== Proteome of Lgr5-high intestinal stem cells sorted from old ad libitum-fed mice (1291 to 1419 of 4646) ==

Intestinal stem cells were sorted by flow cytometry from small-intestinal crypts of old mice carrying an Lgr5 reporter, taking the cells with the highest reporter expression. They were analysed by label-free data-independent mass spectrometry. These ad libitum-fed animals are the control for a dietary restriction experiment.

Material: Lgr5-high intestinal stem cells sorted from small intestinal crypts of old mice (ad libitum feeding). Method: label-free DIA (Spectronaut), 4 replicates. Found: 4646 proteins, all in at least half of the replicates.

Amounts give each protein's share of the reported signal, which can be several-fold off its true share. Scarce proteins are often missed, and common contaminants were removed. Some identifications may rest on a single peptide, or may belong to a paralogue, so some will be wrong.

{"rank": 1291, "gene": "Ctnnbl1", "protein_id": "Q9CWL8", "name": "Beta-catenin-like protein 1", "share (ppm)": 120}
{"rank": 1292, "gene": "Septin10", "protein_id": "Q8C650", "name": "Septin-10", "share (ppm)": 120}
{"rank": 1293, "gene": "Tfam", "protein_id": "P40630", "name": "Transcription factor A, mitochondrial", "share (ppm)": 110}
{"rank": 1294, "gene": "Ube2m", "protein_id": "P61082", "name": "NEDD8-conjugating enzyme Ubc12", "share (ppm)": 110}
{"rank": 1295, "gene": "Pcyox1", "protein_id": "Q9CQF9", "name": "Prenylcysteine oxidase 1", "share (ppm)": 110}
{"rank": 1296, "gene": "Creg1", "protein_id": "O88668", "name": "Protein CREG1", "share (ppm)": 110}
{"rank": 1297, "gene": "Rab5c", "protein_id": "P35278", "name": "Ras-related protein Rab-5C", "share (ppm)": 110}
{"rank": 1298, "gene": "Tbca", "protein_id": "P48428", "name": "Tubulin-specific chaperone A", "share (ppm)": 110}
{"rank": 1299, "gene": "Ndufa11", "protein_id": "Q9D8B4", "name": "NADH dehydrogenase [ubiquinone] 1 alpha subcomplex subunit 11", "share (ppm)": 110}
{"rank": 1300, "gene": "Ugt2a3", "protein_id": "Q8BWQ1", "name": "UDP-glucuronosyltransferase 2A3", "share (ppm)": 110}
{"rank": 1301, "gene": "Msra", "protein_id": "Q9D6Y7", "name": "Mitochondrial peptide methionine sulfoxide reductase", "share (ppm)": 110}
{"rank": 1302, "gene": "Smc1a", "protein_id": "Q9CU62", "name": "Structural maintenance of chromosomes protein 1A", "share (ppm)": 110}
{"rank": 1303, "gene": "Ddx19a", "protein_id": "Q61655", "name": "ATP-dependent RNA helicase DDX19A", "share (ppm)": 110}
{"rank": 1304, "gene": "Armc10", "protein_id": "Q9D0L7", "name": "Armadillo repeat-containing protein 10", "share (ppm)": 110}
{"rank": 1305, "gene": "Mrpl38", "protein_id": "Q8K2M0", "name": "Large ribosomal subunit protein mL38", "share (ppm)": 110}
{"rank": 1306, "gene": "Glod5", "protein_id": "Q9D8I3", "name": "Glyoxalase domain-containing protein 5", "share (ppm)": 110}
{"rank": 1307, "gene": "Tmod3", "protein_id": "Q9JHJ0", "name": "Tropomodulin-3", "share (ppm)": 110}
{"rank": 1308, "gene": "Mri1", "protein_id": "Q9CQT1", "name": "Methylthioribose-1-phosphate isomerase", "share (ppm)": 110}
{"rank": 1309, "gene": "Prpf6", "protein_id": "Q91YR7", "name": "Pre-mRNA-processing factor 6", "share (ppm)": 110}
{"rank": 1310, "gene": "Snx5", "protein_id": "Q9D8U8", "name": "Sorting nexin-5", "share (ppm)": 110}
{"rank": 1311, "gene": "Casp8", "protein_id": "O89110", "name": "Caspase-8", "share (ppm)": 110}
{"rank": 1312, "gene": "Gnai3", "protein_id": "Q9DC51", "name": "Guanine nucleotide-binding protein G(i) subunit alpha-3", "share (ppm)": 110}
{"rank": 1313, "gene": "Gsta1", "protein_id": "P13745", "name": "Glutathione S-transferase A1", "share (ppm)": 110}
{"rank": 1314, "gene": "Abhd6", "protein_id": "Q8R2Y0", "name": "Monoacylglycerol lipase ABHD6", "share (ppm)": 110}
{"rank": 1315, "gene": "Gstm5", "protein_id": "P48774", "name": "Glutathione S-transferase Mu 5", "share (ppm)": 110}
{"rank": 1316, "gene": "Hmgn1", "protein_id": "P18608", "name": "Non-histone chromosomal protein HMG-14", "share (ppm)": 110}
{"rank": 1317, "gene": "Mesd", "protein_id": "Q9ERE7", "name": "LRP chaperone MESD", "share (ppm)": 110}
{"rank": 1318, "gene": "Ufd1", "protein_id": "P70362", "name": "Ubiquitin recognition factor in ER-associated degradation protein 1", "share (ppm)": 110}
{"rank": 1319, "gene": "Rpl32", "protein_id": "P62911", "name": "Large ribosomal subunit protein eL32", "share (ppm)": 110}
{"rank": 1320, "gene": "Atosa", "protein_id": "Q69ZK7", "name": "Atos homolog protein A", "share (ppm)": 110}
{"rank": 1321, "gene": "Tcerg1", "protein_id": "Q8CGF7", "name": "Transcription elongation regulator 1", "share (ppm)": 110}
{"rank": 1322, "gene": "Rdh11", "protein_id": "Q9QYF1", "name": "Retinol dehydrogenase 11", "share (ppm)": 110}
{"rank": 1323, "gene": "Hk2", "protein_id": "O08528", "name": "Hexokinase-2", "share (ppm)": 110}
{"rank": 1324, "gene": "Rsl1d1", "protein_id": "Q8BVY0", "name": "Ribosomal L1 domain-containing protein 1", "share (ppm)": 110}
{"rank": 1325, "gene": "Soat1", "protein_id": "Q61263", "name": "Sterol O-acyltransferase 1", "share (ppm)": 110}
{"rank": 1326, "gene": "Preb", "protein_id": "Q9WUQ2", "name": "Guanine nucleotide-exchange factor SEC12", "share (ppm)": 110}
{"rank": 1327, "gene": "Ddx46", "protein_id": "Q569Z5", "name": "Probable ATP-dependent RNA helicase DDX46", "share (ppm)": 110}
{"rank": 1328, "gene": "Rfc2", "protein_id": "Q9WUK4", "name": "Replication factor C subunit 2", "share (ppm)": 110}
{"rank": 1329, "gene": "Fermt1", "protein_id": "P59113", "name": "Fermitin family homolog 1", "share (ppm)": 110}
{"rank": 1330, "gene": "Rbm25", "protein_id": "B2RY56", "name": "RNA-binding protein 25", "share (ppm)": 110}
{"rank": 1331, "gene": "Cwc27", "protein_id": "Q3TKY6", "name": "Spliceosome-associated protein CWC27 homolog", "share (ppm)": 110}
{"rank": 1332, "gene": "Cope", "protein_id": "O89079", "name": "Coatomer subunit epsilon", "share (ppm)": 110}
{"rank": 1333, "gene": "Copb1", "protein_id": "Q9JIF7", "name": "Coatomer subunit beta", "share (ppm)": 110}
{"rank": 1334, "gene": "Prpf31", "protein_id": "Q8CCF0", "name": "U4/U6 small nuclear ribonucleoprotein Prp31", "share (ppm)": 110}
{"rank": 1335, "gene": "Ranbp2", "protein_id": "Q9ERU9", "name": "E3 SUMO-protein ligase RanBP2", "share (ppm)": 110}
{"rank": 1336, "gene": "Ociad1", "protein_id": "Q9CRD0", "name": "OCIA domain-containing protein 1", "share (ppm)": 110}
{"rank": 1337, "gene": "Ap2s1", "protein_id": "P62743", "name": "AP-2 complex subunit sigma", "share (ppm)": 110}
{"rank": 1338, "gene": "Defa24", "protein_id": "Q5G865", "name": "Alpha-defensin 24", "share (ppm)": 110}
{"rank": 1339, "gene": "Tra2a", "protein_id": "Q6PFR5", "name": "Transformer-2 protein homolog alpha", "share (ppm)": 110}
{"rank": 1340, "gene": "Nup210", "protein_id": "Q9QY81", "name": "Nuclear pore membrane glycoprotein 210", "share (ppm)": 110}
{"rank": 1341, "gene": "Btf3l4", "protein_id": "Q9CQH7", "name": "Transcription factor BTF3 homolog 4", "share (ppm)": 110}
{"rank": 1342, "gene": "Acad9", "protein_id": "Q8JZN5", "name": "Complex I assembly factor ACAD9, mitochondrial", "share (ppm)": 110}
{"rank": 1343, "gene": "Ctbp2", "protein_id": "P56546", "name": "C-terminal-binding protein 2", "share (ppm)": 110}
{"rank": 1344, "gene": "Tm9sf3", "protein_id": "Q9ET30", "name": "Transmembrane 9 superfamily member 3", "share (ppm)": 110}
{"rank": 1345, "gene": "Itpa", "protein_id": "Q9D892", "name": "Inosine triphosphate pyrophosphatase", "share (ppm)": 110}
{"rank": 1346, "gene": "Arpp19", "protein_id": "P56212", "name": "cAMP-regulated phosphoprotein 19", "share (ppm)": 110}
{"rank": 1347, "gene": "Prkar2a", "protein_id": "P12367", "name": "cAMP-dependent protein kinase type II-alpha regulatory subunit", "share (ppm)": 110}
{"rank": 1348, "gene": "Fam162a", "protein_id": "Q9D6U8", "name": "Protein FAM162A", "share (ppm)": 110}
{"rank": 1349, "gene": "Pbk", "protein_id": "Q9JJ78", "name": "Lymphokine-activated killer T-cell-originated protein kinase", "share (ppm)": 110}
{"rank": 1350, "gene": "Mccc1", "protein_id": "Q99MR8", "name": "Methylcrotonoyl-CoA carboxylase subunit alpha, mitochondrial", "share (ppm)": 110}
{"rank": 1351, "gene": "Bola2", "protein_id": "Q8BGS2", "name": "BolA-like protein 2", "share (ppm)": 110}
{"rank": 1352, "gene": "Vta1", "protein_id": "Q9CR26", "name": "Vacuolar protein sorting-associated protein VTA1 homolog", "share (ppm)": 110}
{"rank": 1353, "gene": "Aldh5a1", "protein_id": "Q8BWF0", "name": "Succinate-semialdehyde dehydrogenase, mitochondrial", "share (ppm)": 110}
{"rank": 1354, "gene": "Prxl2a", "protein_id": "Q9CYH2", "name": "Peroxiredoxin-like 2A", "share (ppm)": 110}
{"rank": 1355, "gene": "Psmc4", "protein_id": "P54775", "name": "26S proteasome regulatory subunit 6B", "share (ppm)": 110}
{"rank": 1356, "gene": "Rfc4", "protein_id": "Q99J62", "name": "Replication factor C subunit 4", "share (ppm)": 110}
{"rank": 1357, "gene": "Nmral1", "protein_id": "Q8K2T1", "name": "NmrA-like family domain-containing protein 1", "share (ppm)": 110}
{"rank": 1358, "gene": "Acad8", "protein_id": "Q9D7B6", "name": "Isobutyryl-CoA dehydrogenase, mitochondrial", "share (ppm)": 110}
{"rank": 1359, "gene": "Huwe1", "protein_id": "Q7TMY8", "name": "E3 ubiquitin-protein ligase HUWE1", "share (ppm)": 110}
{"rank": 1360, "gene": "Atp6v1b2", "protein_id": "P62814", "name": "V-type proton ATPase subunit B, brain isoform", "share (ppm)": 110}
{"rank": 1361, "gene": "Snrpg", "protein_id": "P62309", "name": "Small nuclear ribonucleoprotein G", "share (ppm)": 110}
{"rank": 1362, "gene": "Ubtf", "protein_id": "P25976", "name": "Nucleolar transcription factor 1", "share (ppm)": 110}
{"rank": 1363, "gene": "Glyr1", "protein_id": "Q922P9", "name": "Cytokine-like nuclear factor N-PAC", "share (ppm)": 110}
{"rank": 1364, "gene": "Polr2e", "protein_id": "Q80UW8", "name": "DNA-directed RNA polymerases I, II, and III subunit RPABC1", "share (ppm)": 110}
{"rank": 1365, "gene": "Scfd1", "protein_id": "Q8BRF7", "name": "Sec1 family domain-containing protein 1", "share (ppm)": 110}
{"rank": 1366, "gene": "Prmt5", "protein_id": "Q8CIG8", "name": "Protein arginine N-methyltransferase 5", "share (ppm)": 110}
{"rank": 1367, "gene": "Coasy", "protein_id": "Q9DBL7", "name": "Bifunctional coenzyme A synthase", "share (ppm)": 110}
{"rank": 1368, "gene": "Irf2bp2", "protein_id": "E9Q1P8", "name": "Interferon regulatory factor 2-binding protein 2", "share (ppm)": 110}
{"rank": 1369, "gene": "Vps29", "protein_id": "Q9QZ88", "name": "Vacuolar protein sorting-associated protein 29", "share (ppm)": 110}
{"rank": 1370, "gene": "S100a11", "protein_id": "P50543", "name": "Protein S100-A11", "share (ppm)": 110}
{"rank": 1371, "gene": "Pbld1", "protein_id": "Q9DCG6", "name": "Phenazine biosynthesis-like domain-containing protein 1", "share (ppm)": 110}
{"rank": 1372, "gene": "Cd74", "protein_id": "P04441", "name": "H-2 class II histocompatibility antigen gamma chain", "share (ppm)": 110}
{"rank": 1373, "gene": "Gtpbp1", "protein_id": "O08582", "name": "GTP-binding protein 1", "share (ppm)": 110}
{"rank": 1374, "gene": "Gstz1", "protein_id": "Q9WVL0", "name": "Maleylacetoacetate isomerase", "share (ppm)": 110}
{"rank": 1375, "gene": "Asah1", "protein_id": "Q9WV54", "name": "Acid ceramidase", "share (ppm)": 110}
{"rank": 1376, "gene": "Sec23a", "protein_id": "Q01405", "name": "Protein transport protein Sec23A", "share (ppm)": 110}
{"rank": 1377, "gene": "Dhrs7b", "protein_id": "Q99J47", "name": "Dehydrogenase/reductase SDR family member 7B", "share (ppm)": 110}
{"rank": 1378, "gene": "Sbds", "protein_id": "P70122", "name": "Ribosome maturation protein SBDS", "share (ppm)": 110}
{"rank": 1379, "gene": "Casp6", "protein_id": "O08738", "name": "Caspase-6", "share (ppm)": 110}
{"rank": 1380, "gene": "Samhd1", "protein_id": "Q60710", "name": "Deoxynucleoside triphosphate triphosphohydrolase SAMHD1", "share (ppm)": 110}
{"rank": 1381, "gene": "Higd2a", "protein_id": "Q9CQJ1", "name": "HIG1 domain family member 2A", "share (ppm)": 110}
{"rank": 1382, "gene": "Pfkl", "protein_id": "P12382", "name": "ATP-dependent 6-phosphofructokinase, liver type", "share (ppm)": 110}
{"rank": 1383, "gene": "Eif1", "protein_id": "P48024", "name": "Eukaryotic translation initiation factor 1", "share (ppm)": 110}
{"rank": 1384, "gene": "Timm9", "protein_id": "Q9WV98", "name": "Mitochondrial import inner membrane translocase subunit Tim9", "share (ppm)": 110}
{"rank": 1385, "gene": "Nit2", "protein_id": "Q9JHW2", "name": "Omega-amidase NIT2", "share (ppm)": 100}
{"rank": 1386, "gene": "Krt20", "protein_id": "Q9D312", "name": "Keratin, type I cytoskeletal 20", "share (ppm)": 100}
{"rank": 1387, "gene": "Psmd14", "protein_id": "O35593", "name": "26S proteasome non-ATPase regulatory subunit 14", "share (ppm)": 100}
{"rank": 1388, "gene": "Snx9", "protein_id": "Q91VH2", "name": "Sorting nexin-9", "share (ppm)": 100}
{"rank": 1389, "gene": "Tmco1", "protein_id": "Q921L3", "name": "Calcium load-activated calcium channel", "share (ppm)": 100}
{"rank": 1390, "gene": "Ndufs6", "protein_id": "P52503", "name": "NADH dehydrogenase [ubiquinone] iron-sulfur protein 6, mitochondrial", "share (ppm)": 100}
{"rank": 1391, "gene": "Ndrg1", "protein_id": "Q62433", "name": "Protein NDRG1", "share (ppm)": 100}
{"rank": 1392, "gene": "Pacsin2", "protein_id": "Q9WVE8", "name": "Protein kinase C and casein kinase substrate in neurons protein 2", "share (ppm)": 100}
{"rank": 1393, "gene": "Srprb", "protein_id": "P47758", "name": "Signal recognition particle receptor subunit beta", "share (ppm)": 100}
{"rank": 1394, "gene": "Mrpl28", "protein_id": "Q9D1B9", "name": "Large ribosomal subunit protein bL28m", "share (ppm)": 100}
{"rank": 1395, "gene": "Ncstn", "protein_id": "P57716", "name": "Nicastrin", "share (ppm)": 100}
{"rank": 1396, "gene": "Tpm4", "protein_id": "Q6IRU2", "name": "Tropomyosin alpha-4 chain", "share (ppm)": 100}
{"rank": 1397, "gene": "Tial1", "protein_id": "P70318", "name": "Nucleolysin TIAR", "share (ppm)": 100}
{"rank": 1398, "gene": "Ptges2", "protein_id": "Q8BWM0", "name": "Prostaglandin E synthase 2", "share (ppm)": 100}
{"rank": 1399, "gene": "Pdia5", "protein_id": "Q921X9", "name": "Protein disulfide-isomerase A5", "share (ppm)": 100}
{"rank": 1400, "gene": "Ctsa", "protein_id": "P16675", "name": "Lysosomal protective protein", "share (ppm)": 100}
{"rank": 1401, "gene": "Emc1", "protein_id": "Q8C7X2", "name": "ER membrane protein complex subunit 1", "share (ppm)": 100}
{"rank": 1402, "gene": "Mrpl13", "protein_id": "Q9D1P0", "name": "Large ribosomal subunit protein uL13m", "share (ppm)": 100}
{"rank": 1403, "gene": "Cab39", "protein_id": "Q06138", "name": "Calcium-binding protein 39", "share (ppm)": 100}
{"rank": 1404, "gene": "Pecr", "protein_id": "Q99MZ7", "name": "Peroxisomal trans-2-enoyl-CoA reductase", "share (ppm)": 100}
{"rank": 1405, "gene": "Denr", "protein_id": "Q9CQJ6", "name": "Density-regulated protein", "share (ppm)": 100}
{"rank": 1406, "gene": "Myo1b", "protein_id": "P46735", "name": "Unconventional myosin-Ib", "share (ppm)": 100}
{"rank": 1407, "gene": "Spcs1", "protein_id": "Q9D958", "name": "Signal peptidase complex subunit 1", "share (ppm)": 100}
{"rank": 1408, "gene": "Dis3", "protein_id": "Q9CSH3", "name": "Exosome complex exonuclease RRP44", "share (ppm)": 100}
{"rank": 1409, "gene": "Naga", "protein_id": "Q9QWR8", "name": "Alpha-N-acetylgalactosaminidase", "share (ppm)": 100}
{"rank": 1410, "gene": "Reg4", "protein_id": "Q9D8G5", "name": "Regenerating islet-derived protein 4", "share (ppm)": 100}
{"rank": 1411, "gene": "Cstf2", "protein_id": "Q8BIQ5", "name": "Cleavage stimulation factor subunit 2", "share (ppm)": 100}
{"rank": 1412, "gene": "Dtymk", "protein_id": "P97930", "name": "Thymidylate kinase", "share (ppm)": 100}
{"rank": 1413, "gene": "Mrpl4", "protein_id": "Q9DCU6", "name": "Large ribosomal subunit protein uL4m", "share (ppm)": 100}
{"rank": 1414, "gene": "Triap1", "protein_id": "Q9D8Z2", "name": "TP53-regulated inhibitor of apoptosis 1", "share (ppm)": 100}
{"rank": 1415, "gene": "Lclat1", "protein_id": "Q3UN02", "name": "Lysocardiolipin acyltransferase 1", "share (ppm)": 100}
{"rank": 1416, "gene": "B3glct", "protein_id": "Q8BHT6", "name": "Beta-1,3-glucosyltransferase", "share (ppm)": 100}
{"rank": 1417, "gene": "Snx6", "protein_id": "Q6P8X1", "name": "Sorting nexin-6", "share (ppm)": 100}
{"rank": 1418, "gene": "Fis1", "protein_id": "Q9CQ92", "name": "Mitochondrial fission 1 protein", "share (ppm)": 100}
{"rank": 1419, "gene": "Sltm", "protein_id": "Q8CH25", "name": "SAFB-like transcription modulator", "share (ppm)": 100}